## melibiase subfamily protein (TGGT1_309930) in Toxoplasma gondii

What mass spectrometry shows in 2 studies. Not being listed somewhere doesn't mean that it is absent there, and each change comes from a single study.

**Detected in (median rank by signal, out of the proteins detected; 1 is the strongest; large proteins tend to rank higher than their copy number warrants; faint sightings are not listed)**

- tachyzoites [rank 1500 of 5300 (1 study)]

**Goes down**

- RNA-binding-deficient TgPRO mutant vs wild-type TgPRO, both at ambient 21% oxygen, in Toxoplasma gondii tachyzoites (RH dKU80 background) complemented with TgPRO, grown in human fibroblasts and isolated: 1.8x (n=3)
- RNA-binding-deficient TgPRO mutant vs wild-type TgPRO, both at reduced 1% oxygen, in Toxoplasma gondii tachyzoites (RH dKU80 background) complemented with TgPRO, grown in human fibroblasts and isolated: 1.7x (n=3)